## Proteome of human H9 embryonic stem cells in feeder-free culture (1 to 132 of 2912)

Cells of the H9 human embryonic stem cell line were grown without feeder cells on Matrigel in mTeSR1 medium and harvested whole for label-free shotgun proteomics. They are the undifferentiated starting point for one set of brainstem organoids.

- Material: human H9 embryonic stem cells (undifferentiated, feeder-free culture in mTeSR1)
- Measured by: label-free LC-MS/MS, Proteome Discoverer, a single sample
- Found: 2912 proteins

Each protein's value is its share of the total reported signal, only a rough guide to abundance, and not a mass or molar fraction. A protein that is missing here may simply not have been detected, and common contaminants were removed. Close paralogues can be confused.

{"rank": 1, "gene": "ACTG1", "protein id": "P63261", "name": "Actin, cytoplasmic 2", "abundance (%)": 6.8}
{"rank": 2, "gene": "H2BC12", "protein id": "O60814", "name": "Histone H2B type 1-K", "abundance (%)": 4.8}
{"rank": 3, "gene": "H3C1", "protein id": "P68431", "name": "Histone H3.1", "abundance (%)": 4.7}
{"rank": 4, "gene": "H4C1", "protein id": "P62805", "name": "Histone H4", "abundance (%)": 4.7}
{"rank": 5, "gene": "H2AC18", "protein id": "Q6FI13", "name": "Histone H2A type 2-A", "abundance (%)": 4}
{"rank": 6, "gene": "HSPD1", "protein id": "P10809", "name": "60 kDa heat shock protein, mitochondrial", "abundance (%)": 1.8}
{"rank": 7, "gene": "H1-4", "protein id": "P10412", "name": "Histone H1.4", "abundance (%)": 1.8}
{"rank": 8, "gene": "HSPA5", "protein id": "P11021", "name": "Endoplasmic reticulum chaperone BiP", "abundance (%)": 1.4}
{"rank": 9, "gene": "H1-5", "protein id": "P16401", "name": "Histone H1.5", "abundance (%)": 1.3}
{"rank": 10, "gene": "HNRNPA2B1", "protein id": "P22626", "name": "Heterogeneous nuclear ribonucleoproteins A2/B1", "abundance (%)": 1.3}
{"rank": 11, "gene": "HSPA8", "protein id": "P11142", "name": "Heat shock cognate 71 kDa protein", "abundance (%)": 1.2}
{"rank": 12, "gene": "NPM1", "protein id": "P06748", "name": "Nucleophosmin", "abundance (%)": 1.1}
{"rank": 13, "gene": "HNRNPA1", "protein id": "P09651", "name": "Heterogeneous nuclear ribonucleoprotein A1", "abundance (%)": 1}
{"rank": 14, "gene": "HNRNPC", "protein id": "P07910", "name": "Heterogeneous nuclear ribonucleoproteins C1/C2", "abundance (%)": 1}
{"rank": 15, "gene": "PDIA3", "protein id": "P30101", "name": "Protein disulfide-isomerase A3", "abundance (%)": 1}
{"rank": 16, "gene": "ATP5F1B", "protein id": "P06576", "name": "ATP synthase F(1) complex subunit beta, mitochondrial", "abundance (%)": 1}
{"rank": 17, "gene": "HNRNPU", "protein id": "Q00839", "name": "Heterogeneous nuclear ribonucleoprotein U", "abundance (%)": 0.96}
{"rank": 18, "gene": "HNRNPM", "protein id": "P52272", "name": "Heterogeneous nuclear ribonucleoprotein M", "abundance (%)": 0.91}
{"rank": 19, "gene": "GAPDH", "protein id": "P04406", "name": "Glyceraldehyde-3-phosphate dehydrogenase", "abundance (%)": 0.9}
{"rank": 20, "gene": "HSPA9", "protein id": "P38646", "name": "Stress-70 protein, mitochondrial", "abundance (%)": 0.84}
{"rank": 21, "gene": "EEF1A1", "protein id": "P68104", "name": "Elongation factor 1-alpha 1", "abundance (%)": 0.74}
{"rank": 22, "gene": "HSPE1", "protein id": "P61604", "name": "10 kDa heat shock protein, mitochondrial", "abundance (%)": 0.73}
{"rank": 23, "gene": "ATP5F1A", "protein id": "P25705", "name": "ATP synthase F(1) complex subunit alpha, mitochondrial", "abundance (%)": 0.72}
{"rank": 24, "gene": "HSP90B1", "protein id": "P14625", "name": "Endoplasmin", "abundance (%)": 0.72}
{"rank": 25, "gene": "SFPQ", "protein id": "P23246", "name": "Splicing factor, proline- and glutamine-rich", "abundance (%)": 0.66}
{"rank": 26, "gene": "HSP90AB1", "protein id": "P08238", "name": "Heat shock protein HSP 90-beta", "abundance (%)": 0.64}
{"rank": 27, "gene": "TUBB", "protein id": "P07437", "name": "Tubulin beta chain", "abundance (%)": 0.5}
{"rank": 28, "gene": "SERPINH1", "protein id": "P50454", "name": "Serpin H1", "abundance (%)": 0.49}
{"rank": 29, "gene": "NCL", "protein id": "P19338", "name": "Nucleolin", "abundance (%)": 0.46}
{"rank": 30, "gene": "MATR3", "protein id": "P43243", "name": "Matrin-3", "abundance (%)": 0.44}
{"rank": 31, "gene": "TUBA1A", "protein id": "Q71U36", "name": "Tubulin alpha-1A chain", "abundance (%)": 0.42}
{"rank": 32, "gene": "HNRNPK", "protein id": "P61978", "name": "Heterogeneous nuclear ribonucleoprotein K", "abundance (%)": 0.41}
{"rank": 33, "gene": "NONO", "protein id": "Q15233", "name": "Non-POU domain-containing octamer-binding protein", "abundance (%)": 0.4}
{"rank": 34, "gene": "RBMX", "protein id": "P38159", "name": "RNA-binding motif protein, X chromosome", "abundance (%)": 0.39}
{"rank": 35, "gene": "FLNA", "protein id": "P21333", "name": "Filamin-A", "abundance (%)": 0.38}
{"rank": 36, "gene": "MDH2", "protein id": "P40926", "name": "Malate dehydrogenase, mitochondrial", "abundance (%)": 0.38}
{"rank": 37, "gene": "GANAB", "protein id": "Q14697", "name": "Neutral alpha-glucosidase AB", "abundance (%)": 0.37}
{"rank": 38, "gene": "ENO1", "protein id": "P06733", "name": "Alpha-enolase", "abundance (%)": 0.36}
{"rank": 39, "gene": "HNRNPH1", "protein id": "P31943", "name": "Heterogeneous nuclear ribonucleoprotein H", "abundance (%)": 0.36}
{"rank": 40, "gene": "H2AC4", "protein id": "P04908", "name": "Histone H2A type 1-B/E", "abundance (%)": 0.35}
{"rank": 41, "gene": "PPIA", "protein id": "P62937", "name": "Peptidyl-prolyl cis-trans isomerase A", "abundance (%)": 0.34}
{"rank": 42, "gene": "RPL6", "protein id": "Q02878", "name": "Large ribosomal subunit protein eL6", "abundance (%)": 0.32}
{"rank": 43, "gene": "DDX17", "protein id": "Q92841", "name": "Probable ATP-dependent RNA helicase DDX17", "abundance (%)": 0.32}
{"rank": 44, "gene": "HMGA1", "protein id": "P17096", "name": "High mobility group protein HMG-I/HMG-Y", "abundance (%)": 0.32}
{"rank": 45, "gene": "PDIA4", "protein id": "P13667", "name": "Protein disulfide-isomerase A4", "abundance (%)": 0.31}
{"rank": 46, "gene": "RPL7A", "protein id": "P62424", "name": "Large ribosomal subunit protein eL8", "abundance (%)": 0.29}
{"rank": 47, "gene": "RPL4", "protein id": "P36578", "name": "Large ribosomal subunit protein uL4", "abundance (%)": 0.28}
{"rank": 48, "gene": "PRDX1", "protein id": "Q06830", "name": "Peroxiredoxin-1", "abundance (%)": 0.28}
{"rank": 49, "gene": "EEF2", "protein id": "P13639", "name": "Elongation factor 2", "abundance (%)": 0.28}
{"rank": 50, "gene": "LMNB1", "protein id": "P20700", "name": "Lamin-B1", "abundance (%)": 0.27}
{"rank": 51, "gene": "PPIB", "protein id": "P23284", "name": "Peptidyl-prolyl cis-trans isomerase B", "abundance (%)": 0.27}
{"rank": 52, "gene": "PDIA6", "protein id": "Q15084", "name": "Protein disulfide-isomerase A6", "abundance (%)": 0.26}
{"rank": 53, "gene": "DHX9", "protein id": "Q08211", "name": "ATP-dependent RNA helicase A", "abundance (%)": 0.25}
{"rank": 54, "gene": "KRT8", "protein id": "P05787", "name": "Keratin, type II cytoskeletal 8", "abundance (%)": 0.25}
{"rank": 55, "gene": "ILF3", "protein id": "Q12906", "name": "Interleukin enhancer-binding factor 3", "abundance (%)": 0.25}
{"rank": 56, "gene": "KRT18", "protein id": "P05783", "name": "Keratin, type I cytoskeletal 18", "abundance (%)": 0.25}
{"rank": 57, "gene": "KHSRP", "protein id": "Q92945", "name": "Far upstream element-binding protein 2", "abundance (%)": 0.25}
{"rank": 58, "gene": "SHMT2", "protein id": "P34897", "name": "Serine hydroxymethyltransferase, mitochondrial", "abundance (%)": 0.24}
{"rank": 59, "gene": "HNRNPL", "protein id": "P14866", "name": "Heterogeneous nuclear ribonucleoprotein L", "abundance (%)": 0.24}
{"rank": 60, "gene": "PHB2", "protein id": "Q99623", "name": "Prohibitin-2", "abundance (%)": 0.24}
{"rank": 61, "gene": "RPL13", "protein id": "P26373", "name": "Large ribosomal subunit protein eL13", "abundance (%)": 0.22}
{"rank": 62, "gene": "RPS19", "protein id": "P39019", "name": "Small ribosomal subunit protein eS19", "abundance (%)": 0.21}
{"rank": 63, "gene": "DDX5", "protein id": "P17844", "name": "Probable ATP-dependent RNA helicase DDX5", "abundance (%)": 0.21}
{"rank": 64, "gene": "AASS", "protein id": "Q9UDR5", "name": "Alpha-aminoadipic semialdehyde synthase, mitochondrial", "abundance (%)": 0.21}
{"rank": 65, "gene": "RPSA", "protein id": "P08865", "name": "Small ribosomal subunit protein uS2", "abundance (%)": 0.21}
{"rank": 66, "gene": "PKM", "protein id": "P14618", "name": "Pyruvate kinase PKM", "abundance (%)": 0.2}
{"rank": 67, "gene": "RPL8", "protein id": "P62917", "name": "Large ribosomal subunit protein uL2", "abundance (%)": 0.2}
{"rank": 68, "gene": "LRPPRC", "protein id": "P42704", "name": "Leucine-rich PPR motif-containing protein, mitochondrial", "abundance (%)": 0.2}
{"rank": 69, "gene": "KHDRBS1", "protein id": "Q07666", "name": "KH domain-containing, RNA-binding, signal transduction-associated protein 1", "abundance (%)": 0.19}
{"rank": 70, "gene": "DDX21", "protein id": "Q9NR30", "name": "Nucleolar RNA helicase 2", "abundance (%)": 0.19}
{"rank": 71, "gene": "HSD17B4", "protein id": "P51659", "name": "Peroxisomal multifunctional enzyme type 2", "abundance (%)": 0.19}
{"rank": 72, "gene": "SPTAN1", "protein id": "Q13813", "name": "Spectrin alpha chain, non-erythrocytic 1", "abundance (%)": 0.19}
{"rank": 73, "gene": "SRSF1", "protein id": "Q07955", "name": "Serine/arginine-rich splicing factor 1", "abundance (%)": 0.19}
{"rank": 74, "gene": "XRCC6", "protein id": "P12956", "name": "X-ray repair cross-complementing protein 6", "abundance (%)": 0.18}
{"rank": 75, "gene": "HNRNPD", "protein id": "Q14103", "name": "Heterogeneous nuclear ribonucleoprotein D0", "abundance (%)": 0.18}
{"rank": 76, "gene": "SRSF3", "protein id": "P84103", "name": "Serine/arginine-rich splicing factor 3", "abundance (%)": 0.18}
{"rank": 77, "gene": "HNRNPR", "protein id": "O43390", "name": "Heterogeneous nuclear ribonucleoprotein R", "abundance (%)": 0.18}
{"rank": 78, "gene": "RPL7", "protein id": "P18124", "name": "Large ribosomal subunit protein uL30", "abundance (%)": 0.18}
{"rank": 79, "gene": "ALDOA", "protein id": "P04075", "name": "Fructose-bisphosphate aldolase A", "abundance (%)": 0.18}
{"rank": 80, "gene": "LDHB", "protein id": "P07195", "name": "L-lactate dehydrogenase B chain", "abundance (%)": 0.18}
{"rank": 81, "gene": "FASN", "protein id": "P49327", "name": "Fatty acid synthase", "abundance (%)": 0.18}
{"rank": 82, "gene": "HYOU1", "protein id": "Q9Y4L1", "name": "Hypoxia up-regulated protein 1", "abundance (%)": 0.18}
{"rank": 83, "gene": "RPS4X", "protein id": "P62701", "name": "Small ribosomal subunit protein eS4, X isoform", "abundance (%)": 0.17}
{"rank": 84, "gene": "PRKDC", "protein id": "P78527", "name": "DNA-dependent protein kinase catalytic subunit", "abundance (%)": 0.17}
{"rank": 85, "gene": "PTBP1", "protein id": "P26599", "name": "Polypyrimidine tract-binding protein 1", "abundance (%)": 0.17}
{"rank": 86, "gene": "ACTN4", "protein id": "O43707", "name": "Alpha-actinin-4", "abundance (%)": 0.17}
{"rank": 87, "gene": "EIF4A1", "protein id": "P60842", "name": "Eukaryotic initiation factor 4A-I", "abundance (%)": 0.17}
{"rank": 88, "gene": "DDX39B", "protein id": "Q13838", "name": "Spliceosome RNA helicase DDX39B", "abundance (%)": 0.17}
{"rank": 89, "gene": "IGF2BP1", "protein id": "Q9NZI8", "name": "Insulin-like growth factor 2 mRNA-binding protein 1", "abundance (%)": 0.17}
{"rank": 90, "gene": "RPS11", "protein id": "P62280", "name": "Small ribosomal subunit protein uS17", "abundance (%)": 0.17}
{"rank": 91, "gene": "H2BC3", "protein id": "P33778", "name": "Histone H2B type 1-B", "abundance (%)": 0.16}
{"rank": 92, "gene": "CLTC", "protein id": "Q00610", "name": "Clathrin heavy chain 1", "abundance (%)": 0.16}
{"rank": 93, "gene": "ATP5PO", "protein id": "P48047", "name": "ATP synthase peripheral stalk subunit OSCP, mitochondrial", "abundance (%)": 0.16}
{"rank": 94, "gene": "RPL5", "protein id": "P46777", "name": "Large ribosomal subunit protein uL18", "abundance (%)": 0.16}
{"rank": 95, "gene": "PGRMC1", "protein id": "O00264", "name": "Membrane-associated progesterone receptor component 1", "abundance (%)": 0.16}
{"rank": 96, "gene": "TKT", "protein id": "P29401", "name": "Transketolase", "abundance (%)": 0.16}
{"rank": 97, "gene": "TRIM28", "protein id": "Q13263", "name": "Transcription intermediary factor 1-beta", "abundance (%)": 0.16}
{"rank": 98, "gene": "P4HB", "protein id": "P07237", "name": "Protein disulfide-isomerase", "abundance (%)": 0.16}
{"rank": 99, "gene": "CALR", "protein id": "P27797", "name": "Calreticulin", "abundance (%)": 0.15}
{"rank": 100, "gene": "CTSD", "protein id": "P07339", "name": "Cathepsin D", "abundance (%)": 0.15}
{"rank": 101, "gene": "GOT2", "protein id": "P00505", "name": "Aspartate aminotransferase, mitochondrial", "abundance (%)": 0.15}
{"rank": 102, "gene": "PSIP1", "protein id": "O75475", "name": "PC4 and SFRS1-interacting protein", "abundance (%)": 0.15}
{"rank": 103, "gene": "RPL3", "protein id": "P39023", "name": "Large ribosomal subunit protein uL3", "abundance (%)": 0.15}
{"rank": 104, "gene": "RPS14", "protein id": "P62263", "name": "Small ribosomal subunit protein uS11", "abundance (%)": 0.15}
{"rank": 105, "gene": "HNRNPA3", "protein id": "P51991", "name": "Heterogeneous nuclear ribonucleoprotein A3", "abundance (%)": 0.15}
{"rank": 106, "gene": "VDAC2", "protein id": "P45880", "name": "Non-selective voltage-gated ion channel VDAC2", "abundance (%)": 0.15}
{"rank": 107, "gene": "SPTBN1", "protein id": "Q01082", "name": "Spectrin beta chain, non-erythrocytic 1", "abundance (%)": 0.15}
{"rank": 108, "gene": "SRSF7", "protein id": "Q16629", "name": "Serine/arginine-rich splicing factor 7", "abundance (%)": 0.15}
{"rank": 109, "gene": "TUFM", "protein id": "P49411", "name": "Elongation factor Tu, mitochondrial", "abundance (%)": 0.15}
{"rank": 110, "gene": "PHB1", "protein id": "P35232", "name": "Prohibitin 1", "abundance (%)": 0.15}
{"rank": 111, "gene": "MSN", "protein id": "P26038", "name": "Moesin", "abundance (%)": 0.14}
{"rank": 112, "gene": "RPL27", "protein id": "P61353", "name": "Large ribosomal subunit protein eL27", "abundance (%)": 0.14}
{"rank": 113, "gene": "H2AZ1", "protein id": "P0C0S5", "name": "Histone H2A.Z", "abundance (%)": 0.14}
{"rank": 114, "gene": "HNRNPF", "protein id": "P52597", "name": "Heterogeneous nuclear ribonucleoprotein F", "abundance (%)": 0.14}
{"rank": 115, "gene": "SLC25A5", "protein id": "P05141", "name": "ADP/ATP translocase 2", "abundance (%)": 0.14}
{"rank": 116, "gene": "PARP1", "protein id": "P09874", "name": "Poly [ADP-ribose] polymerase 1", "abundance (%)": 0.13}
{"rank": 117, "gene": "FUBP1", "protein id": "Q96AE4", "name": "Far upstream element-binding protein 1", "abundance (%)": 0.13}
{"rank": 118, "gene": "RBM14", "protein id": "Q96PK6", "name": "RNA-binding protein 14", "abundance (%)": 0.13}
{"rank": 119, "gene": "RPL26", "protein id": "P61254", "name": "Large ribosomal subunit protein uL24", "abundance (%)": 0.13}
{"rank": 120, "gene": "RPN1", "protein id": "P04843", "name": "Dolichyl-diphosphooligosaccharide--protein glycosyltransferase subunit 1", "abundance (%)": 0.13}
{"rank": 121, "gene": "ERP29", "protein id": "P30040", "name": "Endoplasmic reticulum resident protein 29", "abundance (%)": 0.13}
{"rank": 122, "gene": "ATP1A1", "protein id": "P05023", "name": "Sodium/potassium-transporting ATPase subunit alpha-1", "abundance (%)": 0.13}
{"rank": 123, "gene": "RPS2", "protein id": "P15880", "name": "Small ribosomal subunit protein uS5", "abundance (%)": 0.13}
{"rank": 124, "gene": "RPL18", "protein id": "Q07020", "name": "Large ribosomal subunit protein eL18", "abundance (%)": 0.13}
{"rank": 125, "gene": "TOP2A", "protein id": "P11388", "name": "DNA topoisomerase 2-alpha", "abundance (%)": 0.13}
{"rank": 126, "gene": "FBL", "protein id": "P22087", "name": "rRNA 2'-O-methyltransferase fibrillarin", "abundance (%)": 0.13}
{"rank": 127, "gene": "PFN1", "protein id": "P07737", "name": "Profilin-1", "abundance (%)": 0.13}
{"rank": 128, "gene": "HNRNPAB", "protein id": "Q99729", "name": "Heterogeneous nuclear ribonucleoprotein A/B", "abundance (%)": 0.13}
{"rank": 129, "gene": "PRDX3", "protein id": "P30048", "name": "Thioredoxin-dependent peroxide reductase, mitochondrial", "abundance (%)": 0.12}
{"rank": 130, "gene": "RPS16", "protein id": "P62249", "name": "Small ribosomal subunit protein uS9", "abundance (%)": 0.12}
{"rank": 131, "gene": "CTSC", "protein id": "P53634", "name": "Dipeptidyl peptidase 1", "abundance (%)": 0.12}
{"rank": 132, "gene": "RPS27A", "protein id": "P62979", "name": "Ubiquitin-ribosomal protein eS31 fusion protein", "abundance (%)": 0.12}

The top of the list is rich in histones and nuclear RNA-binding proteins such as the hnRNPs, NONO, SFPQ, MATR3 and RBMX. HMGA1, a chromatin protein abundant in pluripotent and embryonic cells, also ranks high. This nucleus-heavy profile fits small, rapidly dividing stem cells.